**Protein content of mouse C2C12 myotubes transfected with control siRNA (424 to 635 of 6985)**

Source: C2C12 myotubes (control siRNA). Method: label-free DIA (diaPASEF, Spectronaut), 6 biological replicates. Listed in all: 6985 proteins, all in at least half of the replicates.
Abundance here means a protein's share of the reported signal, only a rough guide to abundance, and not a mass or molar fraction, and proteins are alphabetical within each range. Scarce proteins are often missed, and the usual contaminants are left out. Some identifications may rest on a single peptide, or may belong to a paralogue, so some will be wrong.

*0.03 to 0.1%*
Ablim1 Actin-binding LIM protein 1 [E9Q9C1]
Acsl3 Fatty acid CoA ligase Acsl3 [Q9CZW4]
Acsl4 Long-chain-fatty-acid--CoA ligase 4 [Q9QUJ7]
Agpat3 1-acyl-sn-glycerol-3-phosphate acyltransferase gamma [Q9D517]
Ahcy Adenosylhomocysteinase [P50247]
Aifm1 Apoptosis-inducing factor 1, mitochondrial [Q9Z0X1]
Aldh18a1 Delta-1-pyrroline-5-carboxylate synthase [Q9Z110]
Anxa1 Annexin A1 [P10107]
Anxa7 Annexin A7 [Q07076]
Atp1b1 Sodium/potassium-transporting ATPase subunit beta-1 [P14094]
Atp5mg ATP synthase F(0) complex subunit g, mitochondrial [Q9CPQ8]
Banf1 Barrier-to-autointegration factor [O54962]
Bcat2 Branched-chain-amino-acid aminotransferase, mitochondrial [O35855]
Bcl2l13 Bcl-2-like protein 13 [P59017]
Bsg Basigin [P18572]
Camk2a Calcium/calmodulin-dependent protein kinase type II subunit alpha [P11798]
Camk2g Calcium/calmodulin-dependent protein kinase type II subunit gamma [Q923T9]
Capzb F-actin-capping protein subunit beta [P47757]
Cavin4 Caveolae-associated protein 4 [A2AMM0]
Ccdc141 Coiled-coil domain-containing protein 141 [E9Q8Q6]
Cct2 T-complex protein 1 subunit beta [P80314]
Cct5 T-complex protein 1 subunit epsilon [P80316]
Cct6a T-complex protein 1 subunit zeta [P80317]
Cct7 T-complex protein 1 subunit eta [P80313]
Cdc42 Cell division control protein 42 homolog [P60766]
Cdh13 Cadherin-13 [Q9WTR5]
Cdh2 Cadherin-2 [P15116]
Ces1/Ces1f Liver carboxylesterase 1 [Q8VCC2]
Ces1a Carboxylic ester hydrolase [E9PYP1]
Chchd3 MICOS complex subunit Mic19 [Q9CRB9]
Cisd1 CDGSH iron-sulfur domain-containing protein 1 [Q91WS0]
Ckb Creatine kinase B-type [Q04447]
Cnn3 Calponin-3 [Q9DAW9]
Coq8a Atypical kinase COQ8A, mitochondrial [Q60936]
Coq9 Ubiquinone biosynthesis protein COQ9, mitochondrial [Q8K1Z0]
Coro6 Coronin-6 [Q920M5]
Cox6a1 Cytochrome c oxidase subunit 6A1, mitochondrial [P43024]
Csl Citrate synthase [Q80X68]
Ctsa Lysosomal protective protein [P16675]
Ctsz Cathepsin Z [Q9WUU7]
Ddb1 DNA damage-binding protein 1 [Q3U1J4]
Ddx6 Probable ATP-dependent RNA helicase DDX6 [P54823]
Decr1 2,4-dienoyl-CoA reductase [(3E)-enoyl-CoA-producing], mitochondrial [Q9CQ62]
Dnaja1 DnaJ homolog subfamily A member 1 [P63037]
Dnaja2 DnaJ homolog subfamily A member 2 [Q9QYJ0]
Dnajb11 DnaJ homolog subfamily B member 11 [Q99KV1]
Dync1h1 Cytoplasmic dynein 1 heavy chain 1 [Q9JHU4]
Dysf Dysferlin [A0A0N4SVX9]
Echs1 Enoyl-CoA hydratase, mitochondrial [Q8BH95]
Eef1b Elongation factor 1-beta [O70251]
Eftud2 116 kDa U5 small nuclear ribonucleoprotein component [O08810]
Ehd1 EH domain-containing protein 1 [Q9WVK4]
Ehd3 EH domain-containing protein 3 [Q9QXY6]
Eif3a Eukaryotic translation initiation factor 3 subunit A [P23116]
Eif3e Eukaryotic translation initiation factor 3 subunit E [P60229]
Eif3g Eukaryotic translation initiation factor 3 subunit G [Q9Z1D1]
Eif3i Eukaryotic translation initiation factor 3 subunit I [Q9QZD9]
Eif4g2 Eukaryotic translation initiation factor 4 gamma 2 [Q62448]
Eif5a Eukaryotic translation initiation factor 5A-1 [P63242]
Ergic1 Endoplasmic reticulum-Golgi intermediate compartment protein 1 [Q9DC16]
Erp44 Endoplasmic reticulum resident protein 44 [Q9D1Q6]
Esyt1 Extended synaptotagmin-1 [Q3U7R1]
Fh Fumarate hydratase, mitochondrial [P97807]
Fkbp10 Peptidyl-prolyl cis-trans isomerase FKBP10 [Q61576]
Fundc2 FUN14 domain-containing protein 2 [Q9D6K8]
Ganab Neutral alpha-glucosidase AB [Q8BHN3]
Gatd3 Glutamine amidotransferase-like class 1 domain-containing protein 3, mitochondrial [Q9D172]
Gnai2 Guanine nucleotide-binding protein G(i) subunit alpha-2 [P08752]
Gnb2 Guanine nucleotide-binding protein G(I)/G(S)/G(T) subunit beta-2 [P62880]
Gns N-acetylglucosamine-6-sulfatase [Q8BFR4]
Gpc1 Glypican-1 [Q9QZF2]
Grpel1 GrpE protein homolog 1, mitochondrial [Q99LP6]
Gsn Gelsolin [P13020]
Hibadh 3-hydroxyisobutyrate dehydrogenase, mitochondrial [Q99L13]
Hibch 3-hydroxyisobutyryl-CoA hydrolase, mitochondrial [Q8QZS1]
Hmgb1 High mobility group protein B1 [P63158]
Hnrnpa0 Heterogeneous nuclear ribonucleoprotein A0 [Q9CX86]
Hp1bp3 Heterochromatin protein 1-binding protein 3 [Q3TEA8]
Hspg2 Basement membrane-specific heparan sulfate proteoglycan core protein [E9PZ16]
Htra2 Serine protease HTRA2, mitochondrial [Q9JIY5]
Iars1 Isoleucine--tRNA ligase, cytoplasmic [Q8BU30]
Idh3b Isocitrate dehydrogenase [Q91VA7]
Idh3g Isocitrate dehydrogenase [NAD] subunit gamma 1, mitochondrial [P70404]
Jsrp1 Junctional sarcoplasmic reticulum protein 1 [M0QW57]
Khdrbs1 KH domain-containing, RNA-binding, signal transduction-associated protein 1 [Q60749]
Kpnb1 Importin subunit beta-1 [P70168]
Letm1 Mitochondrial proton/calcium exchanger protein [Q9Z2I0]
Lmnb1 Lamin-B1 [P14733]
Lnpep Leucyl-cystinyl aminopeptidase [Q8C129]
Lpcat3 Lysophospholipid acyltransferase 5 [Q91V01]
Lrpprc Leucine-rich PPR motif-containing protein, mitochondrial [Q6PB66]
Manf Mesencephalic astrocyte-derived neurotrophic factor [Q9CXI5]
Map4 Microtubule-associated protein [A0A0G2JFH2]
Mb Myoglobin [P04247]
Mrpl12 Large ribosomal subunit protein bL12m [Q9DB15]
Msn Moesin [P26041]
mt-Nd3 NADH-ubiquinone oxidoreductase chain 3 [P03899]
Mthfd1l Monofunctional C1-tetrahydrofolate synthase, mitochondrial [Q3V3R1]
Mybbp1a Myb-binding protein 1A [Q7TPV4]
Myh2 Myosin-2 [G3UW82]
Myof Myoferlin [Q69ZN7]
Nap1l1 Nucleosome assembly protein 1-like 1 [P28656]
Ncstn Nicastrin [P57716]
Ndufa12 NADH dehydrogenase [ubiquinone] 1 alpha subcomplex subunit 12 [Q7TMF3]
Ndufab1 Acyl carrier protein, mitochondrial [Q9CR21]
Ndufb4 NADH dehydrogenase [ubiquinone] 1 beta subcomplex subunit 4 [Q9CQC7]
Ndufb5 NADH dehydrogenase [ubiquinone] 1 beta subcomplex subunit 5, mitochondrial [Q9CQH3]
Ndufb6 NADH dehydrogenase [ubiquinone] 1 beta subcomplex subunit 6 [Q3UIU2]
Ndufb9 NADH dehydrogenase [ubiquinone] 1 beta subcomplex subunit 9 [Q9CQJ8]
Ndufs2 NADH dehydrogenase [ubiquinone] iron-sulfur protein 2, mitochondrial [Q91WD5]
Ndufs8 NADH dehydrogenase [ubiquinone] iron-sulfur protein 8, mitochondrial [Q8K3J1]
Ndufv1 NADH dehydrogenase [ubiquinone] flavoprotein 1, mitochondrial [Q91YT0]
Nme1 Nucleoside diphosphate kinase A [P15532]
Nme2 Nucleoside diphosphate kinase B [Q01768]
Nnt NAD(P) transhydrogenase, mitochondrial [Q61941]
Npc2 NPC intracellular cholesterol transporter 2 [Q9Z0J0]
Nsdhl Sterol-4-alpha-carboxylate 3-dehydrogenase, decarboxylating [Q9R1J0]
Nucb1 Nucleobindin-1 [Q02819]
Oat Ornithine aminotransferase, mitochondrial [P29758]
Obsl1 Obscurin-like protein 1 [D3YYU8]
Pa2g4 Proliferation-associated protein 2G4 [P50580]
Pdhx Pyruvate dehydrogenase protein X component, mitochondrial [Q8BKZ9]
Pdia4 Protein disulfide-isomerase A4 [P08003]
Pebp1 Phosphatidylethanolamine-binding protein 1 [P70296]
Pfkm ATP-dependent 6-phosphofructokinase, muscle type [P47857]
Pgam1 Phosphoglycerate mutase 1 [Q9DBJ1]
Pgrmc2 Membrane-associated progesterone receptor component 2 [Q80UU9]
Ppic Peptidyl-prolyl cis-trans isomerase C [P30412]
Ppp1cc Serine/threonine-protein phosphatase PP1-gamma catalytic subunit [P63087]
Ppp2ca Serine/threonine-protein phosphatase 2A catalytic subunit alpha isoform [P63330]
Prdx6 Peroxiredoxin-6 [O08709]
Prkcsh Glucosidase 2 subunit beta [O08795]
Prmt1 Protein arginine N-methyltransferase 1 [Q9JIF0]
Psma5 Proteasome subunit alpha type-5 [Q9Z2U1]
Psma7 Proteasome subunit alpha type-7 [Q9Z2U0]
Psmb1 Proteasome subunit beta type-1 [O09061]
Psmb2 Proteasome subunit beta type-2 [Q9R1P3]
Psmb6 Proteasome subunit beta type-6 [Q60692]
Psmc1 26S proteasome regulatory subunit 4 [P62192]
Psmd2 26S proteasome non-ATPase regulatory subunit 2 [Q8VDM4]
Psmd6 26S proteasome non-ATPase regulatory subunit 6 [Q99JI4]
Ptges3 Prostaglandin E synthase 3 [Q9R0Q7]
Pygm Glycogen phosphorylase, muscle form [Q9WUB3]
Rab18 Ras-related protein Rab-18 [P35293]
Rab1a Ras-related protein Rab-1A [P62821]
Rab6a Ras-related protein Rab-6A [D3YV69]
Rac1 Ras-related C3 botulinum toxin substrate 1 [P63001]
Rars1 Arginine--tRNA ligase, cytoplasmic [Q9D0I9]
Rcc1 Regulator of chromosome condensation [Q8VE37]
Rell1 RELT-like protein 1 [Q8K2J7]
Rnh1 Ribonuclease inhibitor [Q91VI7]
Rpl10 Large ribosomal subunit protein uL16 [Q6ZWV3]
Rpl13a Large ribosomal subunit protein uL13 [P19253]
Rpl22 Large ribosomal subunit protein eL22 [P67984]
Rpl28 Large ribosomal subunit protein eL28 [P41105]
Rpl29 Large ribosomal subunit protein eL29 [P47915]
Rpl31 Large ribosomal subunit protein eL31 [P62900]
Rpl5 Large ribosomal subunit protein uL18 [P47962]
Rps17 Small ribosomal subunit protein eS17 [P63276]
Rtn2 Reticulon-2 [O70622]
RTRAF RNA transcription, translation and transport factor protein [Q9CQE8]
Ryr1 Ryanodine receptor 1 [E9PZQ0]
S100a11 Protein S100-A11 [P50543]
Sacm1l Phosphatidylinositol-3-phosphatase SAC1 [Q9EP69]
Samm50 Sorting and assembly machinery component 50 homolog [Q8BGH2]
Sap130 Histone deacetylase complex subunit SAP130 [Q8BIH0]
Sarnp SAP domain-containing ribonucleoprotein [Q9D1J3]
Scp2 Sterol carrier protein 2 [P32020]
Serpinb6 Serpin B6 [Q60854]
Sf3b2 Splicing factor 3B subunit 2 [Q3UJB0]
Sfpq Splicing factor, proline- and glutamine-rich [Q8VIJ6]
Sfxn3 Sideroflexin-3 [Q91V61]
Sh3glb1 Endophilin-B1 [Q9JK48]
Snrpa1 U2 small nuclear ribonucleoprotein A' [P57784]
Snrpd3 Small nuclear ribonucleoprotein Sm D3 [P62320]
Snrpg Small nuclear ribonucleoprotein G [P62309]
Sorbs1 Sorbin and SH3 domain-containing protein 1 [A0A5F8MPJ2]
Srsf4 Serine/arginine-rich splicing factor 4 [Q8VE97]
Ssr1 Translocon-associated protein subunit alpha [Q9CY50]
St13 Hsc70-interacting protein [Q99L47]
Stom Stomatin [P54116]
Stt3a Dolichyl-diphosphooligosaccharide--protein glycosyltransferase subunit STT3A [P46978]
Sync Syncoilin [Q9EPM5]
Synpo2 Synaptopodin-2 [Q91YE8]
Sypl1 Synaptophysin-like protein 1 [O09117]
Tcp1 T-complex protein 1 subunit alpha [P11983]
Tfrc Transferrin receptor protein 1 [Q62351]
Timm44 Mitochondrial import inner membrane translocase subunit TIM44 [O35857]
Tln2 Talin-2 [A0A1L1SQ51]
Tm9sf3 Transmembrane 9 superfamily member 3 [Q9ET30]
Tmem126a Transmembrane protein 126A [Q9D8Y1]
Tmpo Lamina-associated polypeptide 2, isoforms alpha/zeta [Q61033]
Tmx3 Protein disulfide-isomerase TMX3 [Q8BXZ1]
Tmx4 Thioredoxin-related transmembrane protein 4 [Q8C0L0]
Tomm70 Mitochondrial import receptor subunit TOM70 [Q9CZW5]
Trap1 Heat shock protein 75 kDa, mitochondrial [Q9CQN1]
Trim28 Transcription intermediary factor 1-beta [Q62318]
Trim54 Tripartite motif-containing protein 54 [Q9ERP3]
Trim63 E3 ubiquitin-protein ligase TRIM63 [A2A9L4]
Tubb2a Tubulin beta-2A chain [Q7TMM9]
Tubb3 Tubulin beta-3 chain [Q9ERD7]
Tubb6 Tubulin beta-6 chain [Q922F4]
Txn2 Thioredoxin, mitochondrial [P97493]
U2af2 Splicing factor U2AF 65 kDa subunit [P26369]
Uqcr10 Cytochrome b-c1 complex subunit 9 [Q8R1I1]
Uqcrh Cytochrome b-c1 complex subunit 6, mitochondrial [P99028]
Uso1 General vesicular transport factor p115 [Q9Z1Z0]
Utrn Utrophin [E9Q6R7]
Vamp5 Vesicle-associated membrane protein 5 [Q9Z2P8]
Vapb Vesicle-associated membrane protein-associated protein B [Q9QY76]
Wfs1 Wolframin [P56695]
Znf148 Zinc finger protein 148 [Q61624]